## GMP (entries 1 to 197 of 395)

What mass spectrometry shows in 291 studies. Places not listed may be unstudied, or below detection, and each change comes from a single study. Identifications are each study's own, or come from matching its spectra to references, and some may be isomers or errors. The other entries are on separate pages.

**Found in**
liver (Mus musculus)  19 studies
infected red blood cells (Plasmodium falciparum with Homo sapiens)  12 studies
heart (Mus musculus)  11 studies
blood plasma (Mus musculus)  9 studies
kidney (Mus musculus)  8 studies
blood serum (Mus musculus)  7 studies
K562 cells (Homo sapiens)  6 studies
brain (Mus musculus)  4 studies
lung (Mus musculus)  4 studies
bone marrow-derived macrophages (Mus musculus)  4 studies
gastrocnemius muscle (Mus musculus)  4 studies
liver (Rattus norvegicus)  4 studies
blood plasma (Homo sapiens)  3 studies
red blood cells (Homo sapiens)  3 studies
A549 cells (Homo sapiens)  3 studies
feces (Homo sapiens)  3 studies
CD8 T cells (Mus musculus)  3 studies
cecal contents (Mus musculus)  3 studies
spleen (Mus musculus)  3 studies
hippocampus (Mus musculus)  3 studies
hippocampus (Rattus norvegicus)  3 studies
cultured cells (Saccharomyces cerevisiae)  3 studies
cultured cells (Synechococcus elongatus)  3 studies
skeletal muscle (Bos taurus)  2 studies
larva (Danio rerio)  2 studies
liver (Danio rerio)  2 studies
cultured cells (Escherichia coli)  2 studies
prostate cancer cell lines (Homo sapiens)  2 studies
stomach cancer cell lines (Homo sapiens)  2 studies
thyroid cancer cells (Homo sapiens)  2 studies
urinary tract cancer cells (Homo sapiens)  2 studies
liver (Homo sapiens)  2 studies
fibroblasts (Homo sapiens)  2 studies
induced neurons (Homo sapiens)  2 studies
skeletal muscle (Homo sapiens)  2 studies
platelets (Homo sapiens)  2 studies
CAR T cells (Homo sapiens)  2 studies
xenograft tumor (Homo sapiens with Mus musculus)  2 studies
BT-474 cells (Homo sapiens)  2 studies
left ventricle (Homo sapiens)  2 studies
blood serum (Homo sapiens)  2 studies
HEK293 cells (Homo sapiens)  2 studies
SEM cells (Homo sapiens)  2 studies
MDA-MB-231 cells (Homo sapiens)  2 studies
bone marrow (Mus musculus)  2 studies
placenta (Mus musculus)  2 studies
skeletal muscle (Mus musculus)  2 studies
RAW264.7 cells (Mus musculus)  2 studies
quadriceps muscle (Mus musculus)  2 studies
brown adipose tissue (Mus musculus)  2 studies
CD4+ T cells (Mus musculus)  2 studies
colon (Mus musculus)  2 studies
feces (Mus musculus)  2 studies
cerebral cortex (Mus musculus)  2 studies
retina (Mus musculus)  2 studies
frontal cortex (Mus musculus)  2 studies
right ventricle (Rattus norvegicus)  2 studies
lung (Rattus norvegicus)  2 studies
sea ice (microbial community)  2 studies
eggs (Aedes albopictus)  1 study
cultured cells (Bacillus subtilis)  1 study
whole animal (Caenorhabditis elegans)  1 study
L1 larva (Caenorhabditis elegans)  1 study
blood serum (Canis lupus familiaris)  1 study
MDCK cells (Canis lupus familiaris)  1 study
blood plasma (Capra hircus)  1 study
milk (Capra hircus)  1 study
protonema (Ceratodon purpureus)  1 study
mother bulb (Corydalis yanhusuo)  1 study
son bulb (Corydalis yanhusuo)  1 study
CHO cells (Cricetulus griseus)  1 study
cultured cells (Cryptococcus neoformans)  1 study
embryo (Danio rerio)  1 study
brain (Danio rerio)  1 study
eye (Danio rerio)  1 study
fin (Danio rerio)  1 study
heart (Danio rerio)  1 study
intestine (Danio rerio)  1 study
blood serum (Danio rerio)  1 study
whole body (Drosophila melanogaster)  1 study
larva (Drosophila melanogaster)  1 study
head (Drosophila melanogaster)  1 study
whole body (Drosophila pseudoobscura)  1 study
whole body (Drosophila sechellia)  1 study
whole body (Drosophila simulans)  1 study
fruit (Eriobotrya japonica)  1 study
autonomic ganglia cancer cell lines (Homo sapiens)  1 study
biliary tract cancer cell lines (Homo sapiens)  1 study
bone cancer cell lines (Homo sapiens)  1 study
breast cancer cell lines (Homo sapiens)  1 study
central nervous system cancer cell lines (Homo sapiens)  1 study
endometrium cancer cell lines (Homo sapiens)  1 study
haematopoietic and lymphoid cancer cell lines (Homo sapiens)  1 study
kidney cancer cell lines (Homo sapiens)  1 study
large intestine cancer cell lines (Homo sapiens)  1 study
liver cancer cell lines (Homo sapiens)  1 study
lung cancer cell lines (Homo sapiens)  1 study
esophagus cancer cell lines (Homo sapiens)  1 study
ovary cancer cell lines (Homo sapiens)  1 study
pancreas cancer cell lines (Homo sapiens)  1 study
pleura cancer cell lines (Homo sapiens)  1 study
salivary gland cancer cell lines (Homo sapiens)  1 study
skin cancer cell lines (Homo sapiens)  1 study
soft tissue cancer cell lines (Homo sapiens)  1 study
upper aerodigestive tract cancer cell lines (Homo sapiens)  1 study
pancreas (Homo sapiens)  1 study
scalp (Homo sapiens)  1 study
glioblastoma stem cells (Homo sapiens)  1 study
glioma cells (Homo sapiens)  1 study
AML cell lines (Homo sapiens)  1 study
keratinocytes (Homo sapiens)  1 study
melanoma cells (Homo sapiens)  1 study
pluripotent stem cells (Homo sapiens)  1 study
prostate (Homo sapiens)  1 study
HepG2 cells (Homo sapiens)  1 study
neuroblastoma cell lines (Homo sapiens)  1 study
osteosarcoma cell lines (Homo sapiens)  1 study
ovarian cancer cell lines (Homo sapiens)  1 study
pancreatic cancer cell lines (Homo sapiens)  1 study
soft tissue sarcoma cells (Homo sapiens)  1 study
upper aerodigestive cancer cells (Homo sapiens)  1 study
HTR-8/SVneo cells (Homo sapiens)  1 study
NCI/ADR-RES cells (Homo sapiens)  1 study
MCF7 cells (Homo sapiens)  1 study
cerebrospinal fluid (Homo sapiens)  1 study
blood platelets (Homo sapiens)  1 study
HK-2 cells (Homo sapiens)  1 study
786-O cells (Homo sapiens)  1 study
786-M1A cells (Homo sapiens)  1 study
786-M2A cells (Homo sapiens)  1 study
HOG cells (Homo sapiens)  1 study
brain organoids (Homo sapiens)  1 study
midbrain organoids (Homo sapiens)  1 study
saliva (Homo sapiens)  1 study
neutrophils (Homo sapiens)  1 study
fallopian tube epithelial cells (Homo sapiens)  1 study
ovarian cancer cells (Homo sapiens)  1 study
UOK262 cells (Homo sapiens)  1 study
A375 cells (Homo sapiens)  1 study
A549 cells (Homo sapiens with Rickettsia parkeri)  1 study
ICC21 cells (Homo sapiens)  1 study
multiple myeloma cells (Homo sapiens)  1 study
peripheral blood mononuclear cells (Homo sapiens)  1 study
tumor-associated myeloid cells (Homo sapiens)  1 study
colorectal cancer cells (Homo sapiens)  1 study
KURAMOCHI cells (Homo sapiens)  1 study
cortical organoids (Homo sapiens)  1 study
CD8 CAR-T cells (Homo sapiens)  1 study
primary tumor (Homo sapiens)  1 study
metastatic tumor (Homo sapiens)  1 study
JHOC-5 cells (Homo sapiens)  1 study
skin-derived cells (Homo sapiens)  1 study
pulmonary artery smooth muscle cells (Homo sapiens)  1 study
MDA-MB-453 cells (Homo sapiens)  1 study
lymphoblastoid cells (Homo sapiens)  1 study
HT-1080 cells (Homo sapiens)  1 study
iPSC-derived cardiomyocytes (Homo sapiens)  1 study
lung tumor (Homo sapiens)  1 study
MIA PaCa-2 cells (Homo sapiens)  1 study
red blood cells (Homo sapiens with Plasmodium falciparum)  1 study
blood (Homo sapiens)  1 study
CAL-51 cells (Homo sapiens)  1 study
natural killer cells (Homo sapiens)  1 study
IMR-90 cells (Homo sapiens)  1 study
H1299 cells (Homo sapiens)  1 study
HEK293T cells (Homo sapiens)  1 study
A-498 cells (Homo sapiens)  1 study
UMRC-2 cells (Homo sapiens)  1 study
UMRC-6 cells (Homo sapiens)  1 study
clear cell renal cell carcinoma (Homo sapiens)  1 study
kidney (Homo sapiens)  1 study
right atrium (Homo sapiens)  1 study
right ventricle (Homo sapiens)  1 study
cerebellum (Homo sapiens)  1 study
lymphoblastoid cell lines (Homo sapiens)  1 study
neural progenitor cells (Homo sapiens)  1 study
iPSC-derived forebrain neurons (Homo sapiens)  1 study
iPSC-derived forebrain excitatory neurons (Homo sapiens)  1 study
143B cells (Homo sapiens)  1 study
143B cells (Homo sapiens with Saccharomyces cerevisiae)  1 study
NALM-6 cells (Homo sapiens)  1 study
REH cells (Homo sapiens)  1 study
PC-3 cells (Homo sapiens)  1 study
SEM cells from CNS (Homo sapiens)  1 study
glioma stem cells (Homo sapiens)  1 study
cecal contents (Mesocricetus auratus)  1 study
hindbrain (Mus musculus)  1 study
NIH-3T3 cells (Mus musculus)  1 study
glioblastoma neurospheres (Mus musculus)  1 study
RAW264.7 cells (Mus musculus with murine norovirus 1)  1 study
tumor interstitial fluid (Mus musculus)  1 study
blood (Mus musculus)  1 study
kidney cortex (Mus musculus)  1 study
soft tissue sarcoma (Mus musculus)  1 study
intestinal organoids (Mus musculus)  1 study
podocytes (Mus musculus)  1 study
heart ventricle (Mus musculus)  1 study